ttr-42, TransThyretin-Related family domain in Caenorhabditis elegans

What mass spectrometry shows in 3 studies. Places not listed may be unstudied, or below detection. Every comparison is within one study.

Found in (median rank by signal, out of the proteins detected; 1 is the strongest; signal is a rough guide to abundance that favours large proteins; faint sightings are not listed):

* whole body | rank 2600 of 5100 (3 studies, 1400 to 2800)

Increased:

* whole adult C. elegans worms; day 15 vs day 1 of adulthood, wild type: 3.1x (n=4)
* whole adult C. elegans worms; daf-2(e1370) vs wild type, both at day 15 of adulthood: 1.6x (n=4)
* whole adult Caenorhabditis elegans worms fed E. coli HT115; tif-1A RNAi vs control RNAi at adult day 12: 2.2x (n=5)
* whole adult Caenorhabditis elegans worms fed E. coli HT115; ncl-1 RNAi vs control RNAi at adult day 6: 2.1x (n=5)
* whole adult Caenorhabditis elegans worms fed E. coli HT115; ncl-1 RNAi vs control RNAi at adult day 12: 2x (n=5)

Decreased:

* whole adult Caenorhabditis elegans worms fed E. coli HT115; adult day 12 vs adult day 2, both control RNAi: 2.4x (n=5)